== Posterior versus anterior prostate segment in the koala (Phascolarctos cinereus) ==

The koala prostate is divided into anterior, central and posterior segments that differ histologically but are not visible to the eye. Samples were cut from the most cranial (anterior) and most caudal (posterior) ends of the same gland in each animal, leaving out the small central segment. Because both segments come from the same koalas, the comparison is paired within individuals.

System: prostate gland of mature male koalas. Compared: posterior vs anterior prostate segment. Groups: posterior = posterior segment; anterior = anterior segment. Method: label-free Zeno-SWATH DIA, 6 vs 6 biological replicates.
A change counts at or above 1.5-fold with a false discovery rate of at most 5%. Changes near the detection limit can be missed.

Of 1883 proteins tested, 35 were higher and 5 lower in “posterior” than in “anterior”.

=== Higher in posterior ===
Symbol	Name	Fold change	Consistent replicates
LOC110205618	Galectin	26×	6/6
IL1A	Interleukin-1	25×	6/6
BAAT	Bile acid-CoA:amino acid N-acyltransferase	24×	3/3
LOC110205590	Galectin	22×	6/6
LOC110192427	Interleukin-1	22×	2/2
LOC110216206	TRPM8 channel-associated factor 2-like	19×	6/6
CAT	Catalase	15×	6/6
LOC110205587	Galectin	14×	6/6
HEXB	Beta-hexosaminidase	14×	6/6
CREG1	Protein CREG1 isoform X1	13×	5/5
S100A8	Protein S100-A8	6.4×	2/2
LOC110194994	Prostaglandin G/H synthase 1	5.4×	6/6
CTSD	Cathepsin D	5.2×	6/6
LOC110212829	Regucalcin	4.9×	5/6
ME1	Malic enzyme	4.9×	6/6
GLUL	Glutamine synthetase	4.8×	6/6
QPCT	Glutaminyl-peptide cyclotransferase	4.4×	3/3
SLC3A2	4F2 cell-surface antigen heavy chain isoform X2	4.2×	6/6
LAMP2	Lysosome-associated membrane glycoprotein 2 isoform X2	3.7×	3/3
OAT	Ornithine aminotransferase	3.4×	6/6
NAGK	N-acetyl-D-glucosamine kinase	3.2×	6/6
ENDOD1	Endonuclease domain-containing 1 protein	2.9×	6/6
MMP7	Matrilysin	2.8×	3/3
EPHX1	Epoxide hydrolase	2.7×	6/6
PRDX6	Peroxiredoxin-6	2.6×	6/6
ALDH1A3	Aldehyde dehydrogenase	2.4×	6/6
CPNE3	Copine-3	2.2×	5/6
FAM129A	Protein Niban	2.1×	6/6
PGD	6-phosphogluconate dehydrogenase, decarboxylating	1.8×	6/6
FBLN5	Fibulin-5	1.8×	6/6
HEXA	Beta-hexosaminidase	1.7×	6/6
BLVRB	Flavin reductase (NADPH)	1.6×	6/6

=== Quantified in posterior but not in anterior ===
Gene name	Protein name	Replicates detected
SLC7A8	Large neutral amino acids transporter small subunit 2	6/6
PDZK1	Na(+)/H(+) exchange regulatory cofactor NHE-RF3	5/6
OTC	Ornithine transcarbamylase, mitochondrial	5/6

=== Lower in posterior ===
Gene	Protein name	Fold change	Consistent replicates
AGR2	Anterior gradient protein 2 homolog	2.3×	5/5
HYOU1	Hypoxia up-regulated protein 1	2.3×	6/6
AKR1B1	Aldo-keto reductase family 1 member B1	2.3×	6/6
SH3GL2	endophilin-A1	2.1×	6/6
SMTN	Smoothelin isoform X3	1.8×	6/6

Proteins higher in the posterior segment include several galectins, interleukin-1, catalase and lysosomal proteins such as beta-hexosaminidase, cathepsin D and LAMP2. Ornithine transcarbamylase was detected only in the posterior segment. Proteins higher in the anterior segment include anterior gradient protein 2 and smoothelin. The segment boundaries were judged by position and not by histology, so some mixing of tissue types is possible.